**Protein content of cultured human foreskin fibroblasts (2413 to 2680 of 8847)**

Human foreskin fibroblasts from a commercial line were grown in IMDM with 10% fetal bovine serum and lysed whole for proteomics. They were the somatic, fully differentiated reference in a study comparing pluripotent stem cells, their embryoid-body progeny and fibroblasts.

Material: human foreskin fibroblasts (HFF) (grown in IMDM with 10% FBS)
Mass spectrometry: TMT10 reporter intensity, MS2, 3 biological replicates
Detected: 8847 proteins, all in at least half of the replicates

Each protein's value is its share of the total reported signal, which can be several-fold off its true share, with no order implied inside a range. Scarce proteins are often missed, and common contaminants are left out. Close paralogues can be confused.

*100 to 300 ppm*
{"symbol": "ACOT9", "protein id": "Q9Y305", "protein": "Acyl-coenzyme A thioesterase 9, mitochondrial"}
{"symbol": "ACY1", "protein id": "Q03154", "protein": "Aminoacylase-1"}
{"symbol": "ALG2", "protein id": "Q9H553", "protein": "Alpha-1,3/1,6-mannosyltransferase ALG2"}
{"symbol": "ARHGAP10", "protein id": "A1A4S6", "protein": "Rho GTPase-activating protein 10"}
{"symbol": "ARL3", "protein id": "P36405", "protein": "ADP-ribosylation factor-like protein 3"}
{"symbol": "ARMCX2", "protein id": "Q7L311", "protein": "Armadillo repeat-containing X-linked protein 2"}
{"symbol": "ATAD3A", "protein id": "Q9NVI7", "protein": "ATPase family AAA domain-containing protein 3A"}
{"symbol": "BAG6", "protein id": "P46379", "protein": "Large proline-rich protein BAG6"}
{"symbol": "BYSL", "protein id": "Q13895", "protein": "Bystin"}
{"symbol": "CAPN6", "protein id": "Q9Y6Q1", "protein": "Calpain-6"}
{"symbol": "CARS2", "protein id": "Q9HA77", "protein": "Probable cysteine--tRNA ligase, mitochondrial"}
{"symbol": "CBX5", "protein id": "P45973", "protein": "Chromobox protein homolog 5"}
{"symbol": "CD59", "protein id": "P13987", "protein": "CD59 glycoprotein"}
{"symbol": "CD99", "protein id": "P14209", "protein": "CD99 antigen"}
{"symbol": "CDK12", "protein id": "Q9NYV4", "protein": "Cyclin-dependent kinase 12"}
{"symbol": "CFDP1", "protein id": "Q9UEE9", "protein": "Craniofacial development protein 1"}
{"symbol": "CHD7", "protein id": "Q9P2D1", "protein": "Chromodomain-helicase-DNA-binding protein 7"}
{"symbol": "CHERP", "protein id": "Q8IWX8", "protein": "Calcium homeostasis endoplasmic reticulum protein"}
{"symbol": "CHMP3", "protein id": "Q9Y3E7", "protein": "Charged multivesicular body protein 3"}
{"symbol": "CIAPIN1", "protein id": "Q6FI81", "protein": "Anamorsin"}
{"symbol": "CTH", "protein id": "P32929", "protein": "Cystathionine gamma-lyase"}
{"symbol": "CTSC", "protein id": "P53634", "protein": "Dipeptidyl peptidase 1"}
{"symbol": "CZIB", "protein id": "Q9NWV4", "protein": "CXXC motif containing zinc binding protein"}
{"symbol": "DDX41", "protein id": "Q9UJV9", "protein": "Probable ATP-dependent RNA helicase DDX41"}
{"symbol": "DDX52", "protein id": "Q9Y2R4", "protein": "Probable ATP-dependent RNA helicase DDX52"}
{"symbol": "DHCR24", "protein id": "Q15392", "protein": "Delta(24)-sterol reductase"}
{"symbol": "DICER1", "protein id": "Q9UPY3", "protein": "Endoribonuclease Dicer"}
{"symbol": "DIS3L2", "protein id": "Q8IYB7", "protein": "DIS3-like exonuclease 2"}
{"symbol": "DLG5", "protein id": "Q8TDM6", "protein": "Disks large homolog 5"}
{"symbol": "DPH5", "protein id": "Q9H2P9", "protein": "Diphthine methyl ester synthase"}
{"symbol": "DUSP3", "protein id": "P51452", "protein": "Dual specificity protein phosphatase 3"}
{"symbol": "EEF1E1", "protein id": "O43324", "protein": "Eukaryotic translation elongation factor 1 epsilon-1"}
{"symbol": "EIF4A2", "protein id": "Q14240", "protein": "Eukaryotic initiation factor 4A-II"}
{"symbol": "ELP2", "protein id": "Q6IA86", "protein": "Elongator complex protein 2"}
{"symbol": "FAH", "protein id": "P16930", "protein": "Fumarylacetoacetase"}
{"symbol": "FIP1L1", "protein id": "A0A0B4J203", "protein": ""}
{"symbol": "FMNL2", "protein id": "Q96PY5", "protein": "Formin-like protein 2"}
{"symbol": "FRYL", "protein id": "O94915", "protein": "Protein furry homolog-like"}
{"symbol": "GOLM1", "protein id": "Q8NBJ4", "protein": "Golgi membrane protein 1"}
{"symbol": "HADH", "protein id": "Q16836", "protein": "Hydroxyacyl-coenzyme A dehydrogenase, mitochondrial"}
{"symbol": "HEXIM1", "protein id": "O94992", "protein": "Protein HEXIM1"}
{"symbol": "HINT1", "protein id": "P49773", "protein": "Adenosine 5'-monophosphoramidase HINT1"}
{"symbol": "HMGB3", "protein id": "O15347", "protein": "High mobility group protein B3"}
{"symbol": "IKBKG", "protein id": "Q9Y6K9", "protein": "NF-kappa-B essential modulator"}
{"symbol": "ILVBL", "protein id": "A1L0T0", "protein": "2-hydroxyacyl-CoA lyase 2"}
{"symbol": "IPO11", "protein id": "Q9UI26", "protein": "Importin-11"}
{"symbol": "LLGL1", "protein id": "Q15334", "protein": "Lethal(2) giant larvae protein homolog 1"}
{"symbol": "LYPLA2", "protein id": "O95372", "protein": "Acyl-protein thioesterase 2"}
{"symbol": "MAPRE2", "protein id": "Q15555", "protein": "Microtubule-associated protein RP/EB family member 2"}
{"symbol": "MICU1", "protein id": "Q9BPX6", "protein": "Calcium uptake protein 1, mitochondrial"}
{"symbol": "MRPS22", "protein id": "P82650", "protein": "Small ribosomal subunit protein mS22"}
{"symbol": "MTIF2", "protein id": "P46199", "protein": "Translation initiation factor IF-2, mitochondrial"}
{"symbol": "MYD88", "protein id": "Q99836", "protein": "Myeloid differentiation primary response protein MyD88"}
{"symbol": "NAA25", "protein id": "Q14CX7", "protein": "N-alpha-acetyltransferase 25, NatB auxiliary subunit"}
{"symbol": "NDUFB10", "protein id": "O96000", "protein": "NADH dehydrogenase [ubiquinone] 1 beta subcomplex subunit 10"}
{"symbol": "NHERF2", "protein id": "Q15599", "protein": "Na(+)/H(+) exchange regulatory cofactor NHE-RF2"}
{"symbol": "NUDT9", "protein id": "Q9BW91", "protein": "ADP-ribose pyrophosphatase, mitochondrial"}
{"symbol": "PAF1", "protein id": "Q8N7H5", "protein": "RNA polymerase II-associated factor 1 homolog"}
{"symbol": "PDIA5", "protein id": "Q14554", "protein": "Protein disulfide-isomerase A5"}
{"symbol": "PFDN5", "protein id": "Q99471", "protein": "Prefoldin subunit 5"}
{"symbol": "PIN1", "protein id": "Q13526", "protein": "Peptidyl-prolyl cis-trans isomerase NIMA-interacting 1"}
{"symbol": "PLEKHO2", "protein id": "Q8TD55", "protein": "Pleckstrin homology domain-containing family O member 2"}
{"symbol": "POLR3A", "protein id": "O14802", "protein": "DNA-directed RNA polymerase III subunit RPC1"}
{"symbol": "PPIE", "protein id": "Q9UNP9", "protein": "Peptidyl-prolyl cis-trans isomerase E"}
{"symbol": "PPP1R21", "protein id": "Q6ZMI0", "protein": "Protein phosphatase 1 regulatory subunit 21"}
{"symbol": "PPP4R3A", "protein id": "Q6IN85", "protein": "Serine/threonine-protein phosphatase 4 regulatory subunit 3A"}
{"symbol": "PRCP", "protein id": "P42785", "protein": "Lysosomal Pro-X carboxypeptidase"}
{"symbol": "PURB", "protein id": "Q96QR8", "protein": "Transcriptional regulator protein Pur-beta"}
{"symbol": "RBBP4", "protein id": "Q09028", "protein": "Histone-binding protein RBBP4"}
{"symbol": "RBM5", "protein id": "P52756", "protein": "RNA-binding protein 5"}
{"symbol": "RBM6", "protein id": "P78332", "protein": "RNA-binding protein 6"}
{"symbol": "RECK", "protein id": "O95980", "protein": "Reversion-inducing cysteine-rich protein with Kazal motifs"}
{"symbol": "RFC4", "protein id": "P35249", "protein": "Replication factor C subunit 4"}
{"symbol": "RPS14", "protein id": "P62263", "protein": "Small ribosomal subunit protein uS11"}
{"symbol": "SCCPDH", "protein id": "Q8NBX0", "protein": "Saccharopine dehydrogenase-like oxidoreductase"}
{"symbol": "SEC11A", "protein id": "P67812", "protein": "Signal peptidase complex catalytic subunit SEC11A"}
{"symbol": "SEC24A", "protein id": "O95486", "protein": "Protein transport protein Sec24A"}
{"symbol": "SETX", "protein id": "Q7Z333", "protein": "Probable helicase senataxin"}
{"symbol": "SLC25A12", "protein id": "O75746", "protein": "Electrogenic aspartate/glutamate antiporter SLC25A12, mitochondrial"}
{"symbol": "SMARCD2", "protein id": "Q92925", "protein": "SWI/SNF-related matrix-associated actin-dependent regulator of chromatin subfamily D member 2"}
{"symbol": "SNAP29", "protein id": "O95721", "protein": "Synaptosomal-associated protein 29"}
{"symbol": "SNX8", "protein id": "Q9Y5X2", "protein": "Sorting nexin-8"}
{"symbol": "SOAT1", "protein id": "P35610", "protein": "Sterol O-acyltransferase 1"}
{"symbol": "SPR", "protein id": "P35270", "protein": "Sepiapterin reductase"}
{"symbol": "SRP9", "protein id": "P49458", "protein": "Signal recognition particle 9 kDa protein"}
{"symbol": "STK38", "protein id": "Q15208", "protein": "Serine/threonine-protein kinase 38"}
{"symbol": "STRIP1", "protein id": "Q5VSL9", "protein": "Striatin-interacting protein 1"}
{"symbol": "SYNJ2", "protein id": "O15056", "protein": "Synaptojanin-2"}
{"symbol": "TACC2", "protein id": "O95359", "protein": "Transforming acidic coiled-coil-containing protein 2"}
{"symbol": "TRMT1", "protein id": "Q9NXH9", "protein": "tRNA (guanine(26)-N(2))-dimethyltransferase"}
{"symbol": "TXNDC12", "protein id": "O95881", "protein": "Thioredoxin domain-containing protein 12"}
{"symbol": "UBXN7", "protein id": "O94888", "protein": "UBX domain-containing protein 7"}
{"symbol": "UCHL3", "protein id": "P15374", "protein": "Ubiquitin carboxyl-terminal hydrolase isozyme L3"}
{"symbol": "VPS37A", "protein id": "Q8NEZ2", "protein": "Vacuolar protein sorting-associated protein 37A"}
{"symbol": "ZFYVE1", "protein id": "Q9HBF4", "protein": "Zinc finger FYVE domain-containing protein 1"}
{"symbol": "ZRANB2", "protein id": "O95218", "protein": "Zinc finger Ran-binding domain-containing protein 2"}

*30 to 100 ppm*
{"symbol": "AARSD1", "accession": "Q9BTE6", "description": "Alanyl-tRNA editing protein Aarsd1"}
{"symbol": "AASDHPPT", "accession": "Q9NRN7", "description": "L-aminoadipate-semialdehyde dehydrogenase-phosphopantetheinyl transferase"}
{"symbol": "ABHD11", "accession": "Q8NFV4", "description": "sn-1-specific diacylglycerol lipase ABHD11"}
{"symbol": "ABRAXAS2", "accession": "Q15018", "description": "BRISC complex subunit Abraxas 2"}
{"symbol": "ACTR10", "accession": "Q9NZ32", "description": "Actin-related protein 10"}
{"symbol": "AFG2B", "accession": "Q9BVQ7", "description": "ATPase family gene 2 protein homolog B"}
{"symbol": "AHCYL2", "accession": "Q96HN2", "description": "Adenosylhomocysteinase 3"}
{"symbol": "ANAPC7", "accession": "Q9UJX3", "description": "Anaphase-promoting complex subunit 7"}
{"symbol": "ANKS1A", "accession": "Q92625", "description": "Ankyrin repeat and SAM domain-containing protein 1A"}
{"symbol": "ARGLU1", "accession": "Q9NWB6", "description": "Arginine and glutamate-rich protein 1"}
{"symbol": "ARMCX4", "accession": "Q5H9R4", "description": "Armadillo repeat-containing X-linked protein 4"}
{"symbol": "ARPC5L", "accession": "Q9BPX5", "description": "Actin-related protein 2/3 complex subunit 5-like protein"}
{"symbol": "ASAH1", "accession": "Q13510", "description": "Acid ceramidase"}
{"symbol": "BCL2L13", "accession": "Q9BXK5", "description": "Bcl-2-like protein 13"}
{"symbol": "C1QBP", "accession": "Q07021", "description": "Complement component 1 Q subcomponent-binding protein, mitochondrial"}
{"symbol": "CACNA2D1", "accession": "P54289", "description": "Voltage-dependent calcium channel subunit alpha-2/delta-1"}
{"symbol": "CAMSAP2", "accession": "Q08AD1", "description": "Calmodulin-regulated spectrin-associated protein 2"}
{"symbol": "CASP3", "accession": "P42574", "description": "Caspase-3"}
{"symbol": "CBL", "accession": "P22681", "description": "E3 ubiquitin-protein ligase CBL"}
{"symbol": "CDH3", "accession": "P22223", "description": "Cadherin-3"}
{"symbol": "CHMP7", "accession": "Q8WUX9", "description": "Charged multivesicular body protein 7"}
{"symbol": "COG1", "accession": "Q8WTW3", "description": "Conserved oligomeric Golgi complex subunit 1"}
{"symbol": "COL18A1", "accession": "P39060", "description": "Collagen alpha-1(XVIII) chain"}
{"symbol": "COMMD3-BMI1", "accession": "R4GMX3", "description": "Polycomb complex protein BMI-1"}
{"symbol": "CORO1A", "accession": "P31146", "description": "Coronin-1A"}
{"symbol": "COX5A", "accession": "P20674", "description": "Cytochrome c oxidase subunit 5A, mitochondrial"}
{"symbol": "CPNE1", "accession": "Q99829", "description": "Copine-1"}
{"symbol": "CSNK1A1/CSNK1A1L", "accession": "P48729", "description": "Casein kinase I isoform alpha"}
{"symbol": "CSRP2", "accession": "Q16527", "description": "Cysteine and glycine-rich protein 2"}
{"symbol": "CTBP2", "accession": "P56545", "description": "C-terminal-binding protein 2"}
{"symbol": "CUTA", "accession": "O60888", "description": "Protein CutA"}
{"symbol": "CWC27", "accession": "Q6UX04", "description": "Spliceosome-associated protein CWC27 homolog"}
{"symbol": "DAPK3", "accession": "O43293", "description": "Death-associated protein kinase 3"}
{"symbol": "DCXR", "accession": "Q7Z4W1", "description": "L-xylulose reductase"}
{"symbol": "DLG1", "accession": "Q12959", "description": "Disks large homolog 1"}
{"symbol": "DMXL1", "accession": "Q9Y485", "description": "DmX-like protein 1"}
{"symbol": "DSC2", "accession": "Q02487", "description": "Desmocollin-2"}
{"symbol": "DTD1", "accession": "Q8TEA8", "description": "D-aminoacyl-tRNA deacylase 1"}
{"symbol": "ECT2", "accession": "Q9H8V3", "description": "Protein ECT2"}
{"symbol": "EEFSEC", "accession": "P57772", "description": "Selenocysteine-specific elongation factor"}
{"symbol": "EIF2B1", "accession": "Q14232", "description": "Translation initiation factor eIF2B subunit alpha"}
{"symbol": "EPB41", "accession": "P11171", "description": "Protein 4.1"}
{"symbol": "ERH", "accession": "P84090", "description": "Enhancer of rudimentary homolog"}
{"symbol": "ERLIN1", "accession": "O75477", "description": "Erlin-1"}
{"symbol": "FAM3C", "accession": "Q92520", "description": "Protein FAM3C"}
{"symbol": "FAR1", "accession": "Q8WVX9", "description": "Fatty acyl-CoA reductase 1"}
{"symbol": "FBLIM1", "accession": "Q8WUP2", "description": "Filamin-binding LIM protein 1"}
{"symbol": "FNBP1", "accession": "Q96RU3", "description": "Formin-binding protein 1"}
{"symbol": "GATAD2B", "accession": "Q8WXI9", "description": "Transcriptional repressor p66-beta"}
{"symbol": "GDF15", "accession": "Q99988", "description": "Growth/differentiation factor 15"}
{"symbol": "GET3", "accession": "O43681", "description": "ATPase GET3"}
{"symbol": "GIGYF1", "accession": "O75420", "description": "GRB10-interacting GYF protein 1"}
{"symbol": "GIPC1", "accession": "O14908", "description": "PDZ domain-containing protein GIPC1"}
{"symbol": "GLMN", "accession": "Q92990", "description": "Glomulin"}
{"symbol": "GMDS", "accession": "O60547", "description": "GDP-mannose 4,6 dehydratase"}
{"symbol": "GNL3L", "accession": "Q9NVN8", "description": "Guanine nucleotide-binding protein-like 3-like protein"}
{"symbol": "HAUS6", "accession": "Q7Z4H7", "description": "HAUS augmin-like complex subunit 6"}
{"symbol": "HDAC6", "accession": "Q9UBN7", "description": "Protein deacetylase HDAC6"}
{"symbol": "HMGN1", "accession": "P05114", "description": "Non-histone chromosomal protein HMG-14"}
{"symbol": "HMGN4", "accession": "O00479", "description": "High mobility group nucleosome-binding domain-containing protein 4"}
{"symbol": "HPCAL1/HPCA", "accession": "P37235", "description": "Hippocalcin-like protein 1"}
{"symbol": "HSPA4L", "accession": "O95757", "description": "Heat shock 70 kDa protein 4L"}
{"symbol": "IGFBP3", "accession": "P17936", "description": "Insulin-like growth factor-binding protein 3"}
{"symbol": "IQSEC1", "accession": "Q6DN90", "description": "IQ motif and SEC7 domain-containing protein 1"}
{"symbol": "IRGQ", "accession": "Q8WZA9", "description": "Immunity-related GTPase family Q protein"}
{"symbol": "IST1", "accession": "P53990", "description": "IST1 homolog"}
{"symbol": "ISYNA1", "accession": "Q9NPH2", "description": "Inositol-3-phosphate synthase 1"}
{"symbol": "KIF1B", "accession": "O60333", "description": "Kinesin-like protein KIF1B"}
{"symbol": "KIF21A", "accession": "Q7Z4S6", "description": "Kinesin-like protein KIF21A"}
{"symbol": "KIF3A", "accession": "Q9Y496", "description": "Kinesin-like protein KIF3A"}
{"symbol": "L1CAM", "accession": "P32004", "description": "Neural cell adhesion molecule L1"}
{"symbol": "LAMP2", "accession": "P13473", "description": "Lysosome-associated membrane glycoprotein 2"}
{"symbol": "LAS1L", "accession": "Q9Y4W2", "description": "Ribosomal biogenesis protein LAS1L"}
{"symbol": "LEMD3", "accession": "Q9Y2U8", "description": "Inner nuclear membrane protein Man1"}
{"symbol": "LGMN", "accession": "Q99538", "description": "Legumain"}
{"symbol": "LYPLAL1", "accession": "Q5VWZ2", "description": "Lysophospholipase-like protein 1"}
{"symbol": "MAGT1", "accession": "Q9H0U3", "description": "Dolichyl-diphosphooligosaccharide--protein glycosyltransferase subunit MAGT1"}
{"symbol": "MALT1", "accession": "Q9UDY8", "description": "Mucosa-associated lymphoid tissue lymphoma translocation protein 1"}
{"symbol": "MAN1B1", "accession": "Q9UKM7", "description": "Endoplasmic reticulum mannosyl-oligosaccharide 1,2-alpha-mannosidase"}
{"symbol": "MATN2", "accession": "O00339", "description": "Matrilin-2"}
{"symbol": "MBD3", "accession": "O95983", "description": "Methyl-CpG-binding domain protein 3"}
{"symbol": "MBOAT7", "accession": "Q96N66", "description": "Membrane-bound acylglycerophosphatidylinositol O-acyltransferase MBOAT7"}
{"symbol": "MET", "accession": "P08581", "description": "Hepatocyte growth factor receptor"}
{"symbol": "MOB3A", "accession": "Q96BX8", "description": "MOB kinase activator 3A"}
{"symbol": "MPST", "accession": "P25325", "description": "3-mercaptopyruvate sulfurtransferase"}
{"symbol": "MRPL2", "accession": "Q5T653", "description": "Large ribosomal subunit protein uL2m"}
{"symbol": "MRPL3", "accession": "P09001", "description": "Large ribosomal subunit protein uL3m"}
{"symbol": "MTCH2", "accession": "Q9Y6C9", "description": "Mitochondrial carrier homolog 2"}
{"symbol": "MVB12A", "accession": "Q96EY5", "description": "Multivesicular body subunit 12A"}
{"symbol": "NCBP1", "accession": "Q09161", "description": "Nuclear cap-binding protein subunit 1"}
{"symbol": "NCEH1", "accession": "Q6PIU2", "description": "Neutral cholesterol ester hydrolase 1"}
{"symbol": "NDRG3", "accession": "Q9UGV2", "description": "Protein NDRG3"}
{"symbol": "NDUFS3", "accession": "O75489", "description": "NADH dehydrogenase [ubiquinone] iron-sulfur protein 3, mitochondrial"}
{"symbol": "NENF", "accession": "Q9UMX5", "description": "Neudesin"}
{"symbol": "NID2", "accession": "Q14112", "description": "Nidogen-2"}
{"symbol": "NKTR", "accession": "P30414", "description": "NK-tumor recognition protein"}
{"symbol": "NOL9", "accession": "Q5SY16", "description": "Polynucleotide 5'-hydroxyl-kinase NOL9"}
{"symbol": "NOTCH3", "accession": "Q9UM47", "description": "Neurogenic locus notch homolog protein 3"}
{"symbol": "NRAS", "accession": "P01111", "description": "GTPase NRas"}
{"symbol": "ORC3", "accession": "Q9UBD5", "description": "Origin recognition complex subunit 3"}
{"symbol": "OSBPL9", "accession": "Q96SU4", "description": "Oxysterol-binding protein-related protein 9"}
{"symbol": "PAK4", "accession": "O96013", "description": "Serine/threonine-protein kinase PAK 4"}
{"symbol": "PCID2", "accession": "Q5JVF3", "description": "PCI domain-containing protein 2"}
{"symbol": "PCK2", "accession": "Q16822", "description": "Phosphoenolpyruvate carboxykinase [GTP], mitochondrial"}
{"symbol": "PDE5A", "accession": "O76074", "description": "cGMP-specific 3',5'-cyclic phosphodiesterase"}
{"symbol": "PDLIM2", "accession": "Q96JY6", "description": "PDZ and LIM domain protein 2"}
{"symbol": "PDXK", "accession": "O00764", "description": "Pyridoxal kinase"}
{"symbol": "PEX14", "accession": "O75381", "description": "Peroxisomal membrane protein PEX14"}
{"symbol": "PHKB", "accession": "Q93100", "description": "Phosphorylase b kinase regulatory subunit beta"}
{"symbol": "PI4KB", "accession": "Q9UBF8", "description": "Phosphatidylinositol 4-kinase beta"}
{"symbol": "PIGT", "accession": "Q969N2", "description": "GPI-anchor transamidase component PIGT"}
{"symbol": "PKN1", "accession": "Q16512", "description": "Serine/threonine-protein kinase N1"}
{"symbol": "PLK1", "accession": "P53350", "description": "Serine/threonine-protein kinase PLK1"}
{"symbol": "POGZ", "accession": "Q7Z3K3", "description": "Pogo transposable element with ZNF domain"}
{"symbol": "PPM1B", "accession": "O75688", "description": "Protein phosphatase 1B"}
{"symbol": "PPM1F", "accession": "P49593", "description": "Protein phosphatase 1F"}
{"symbol": "PTGES2", "accession": "Q9H7Z7", "description": "Prostaglandin E synthase 2"}
{"symbol": "RAB13", "accession": "P51153", "description": "Ras-related protein Rab-13"}
{"symbol": "RAB35", "accession": "Q15286", "description": "Ras-related protein Rab-35"}
{"symbol": "RAD21", "accession": "O60216", "description": "Double-strand-break repair protein rad21 homolog"}
{"symbol": "RANBP3", "accession": "B7Z7F3", "description": "Ran-binding protein 3"}
{"symbol": "RAPH1", "accession": "Q70E73", "description": "Ras-associated and pleckstrin homology domains-containing protein 1"}
{"symbol": "RCOR1", "accession": "Q9UKL0", "description": "REST corepressor 1"}
{"symbol": "RDH11", "accession": "Q8TC12", "description": "Retinol dehydrogenase 11"}
{"symbol": "REXO4", "accession": "Q9GZR2", "description": "RNA exonuclease 4"}
{"symbol": "RNF114", "accession": "Q9Y508", "description": "E3 ubiquitin-protein ligase RNF114"}
{"symbol": "RPRD2", "accession": "Q5VT52", "description": "Regulation of nuclear pre-mRNA domain-containing protein 2"}
{"symbol": "RPS6KA4", "accession": "O75676", "description": "Ribosomal protein S6 kinase alpha-4"}
{"symbol": "SAR1B", "accession": "Q9Y6B6", "description": "Small COPII coat GTPase SAR1B"}
{"symbol": "SELENBP1", "accession": "Q13228", "description": "Methanethiol oxidase"}
{"symbol": "SEMA6A", "accession": "Q9H2E6", "description": "Semaphorin-6A"}
{"symbol": "SGTB", "accession": "Q96EQ0", "description": "Small glutamine-rich tetratricopeptide repeat-containing protein beta"}
{"symbol": "SH3GLB2", "accession": "Q9NR46", "description": "Endophilin-B2"}
{"symbol": "SH3PXD2A", "accession": "Q5TCZ1", "description": "SH3 and PX domain-containing protein 2A"}
{"symbol": "SHROOM3", "accession": "Q8TF72", "description": "Protein Shroom3"}
{"symbol": "SIRPA", "accession": "P78324", "description": "Tyrosine-protein phosphatase non-receptor type substrate 1"}
{"symbol": "SKP1", "accession": "P63208", "description": "S-phase kinase-associated protein 1"}
{"symbol": "SMAD4", "accession": "Q13485", "description": "Mothers against decapentaplegic homolog 4"}
{"symbol": "SMC5", "accession": "Q8IY18", "description": "Structural maintenance of chromosomes protein 5"}
{"symbol": "SNX27", "accession": "Q96L92", "description": "Sorting nexin-27"}
{"symbol": "SPARC", "accession": "P09486", "description": "SPARC"}
{"symbol": "SPTBN2", "accession": "O15020", "description": "Spectrin beta chain, non-erythrocytic 2"}
{"symbol": "SRFBP1", "accession": "Q8NEF9", "description": "Serum response factor-binding protein 1"}
{"symbol": "SRSF9", "accession": "Q13242", "description": "Serine/arginine-rich splicing factor 9"}
{"symbol": "STK39", "accession": "Q9UEW8", "description": "STE20/SPS1-related proline-alanine-rich protein kinase"}
{"symbol": "TBRG4", "accession": "Q969Z0", "description": "FAST kinase domain-containing protein 4"}
{"symbol": "TCAF1", "accession": "Q9Y4C2", "description": "TRPM8 channel-associated factor 1"}
{"symbol": "TFE3", "accession": "P19532", "description": "Transcription factor E3"}
{"symbol": "THOC1", "accession": "Q96FV9", "description": "THO complex subunit 1"}
{"symbol": "TJP3", "accession": "O95049", "description": "Tight junction protein ZO-3"}
{"symbol": "TRMT1L", "accession": "Q7Z2T5", "description": "tRNA (guanine(27)-N(2))-dimethyltransferase"}
{"symbol": "TUBG1/TUBG2", "accession": "P23258", "description": "Tubulin gamma-1 chain"}
{"symbol": "UBE2I", "accession": "P63279", "description": "SUMO-conjugating enzyme UBC9"}
{"symbol": "UBE3C", "accession": "Q15386", "description": "Ubiquitin-protein ligase E3C"}
{"symbol": "UBQLN1", "accession": "Q9UMX0", "description": "Ubiquilin-1"}
{"symbol": "UBXN1", "accession": "Q04323", "description": "UBX domain-containing protein 1"}
{"symbol": "UCHL5", "accession": "Q9Y5K5", "description": "Ubiquitin carboxyl-terminal hydrolase isozyme L5"}
{"symbol": "USP11", "accession": "P51784", "description": "Ubiquitin carboxyl-terminal hydrolase 11"}
{"symbol": "UTP18", "accession": "Q9Y5J1", "description": "U3 small nucleolar RNA-associated protein 18 homolog"}
{"symbol": "UTP25", "accession": "Q68CQ4", "description": "U3 small nucleolar RNA-associated protein 25 homolog"}
{"symbol": "VASN", "accession": "Q6EMK4", "description": "Vasorin"}
{"symbol": "VPS8", "accession": "Q8N3P4", "description": "Vacuolar protein sorting-associated protein 8 homolog"}
{"symbol": "VTA1", "accession": "Q9NP79", "description": "Vacuolar protein sorting-associated protein VTA1 homolog"}
{"symbol": "WDR18", "accession": "Q9BV38", "description": "WD repeat-containing protein 18"}
{"symbol": "WDR43", "accession": "Q15061", "description": "WD repeat-containing protein 43"}
{"symbol": "WDR48", "accession": "Q8TAF3", "description": "WD repeat-containing protein 48"}
{"symbol": "WDR5", "accession": "P61964", "description": "WD repeat-containing protein 5"}
{"symbol": "YBX3", "accession": "P16989", "description": "Y-box-binding protein 3"}
{"symbol": "YY1", "accession": "P25490", "description": "Transcriptional repressor protein YY1"}
{"symbol": "ZC3H4", "accession": "Q9UPT8", "description": "Zinc finger CCCH domain-containing protein 4"}
{"symbol": "ZNF217", "accession": "O75362", "description": "Zinc finger protein 217"}
{"symbol": "ZNF622", "accession": "Q969S3", "description": "Cytoplasmic 60S subunit biogenesis factor ZNF622"}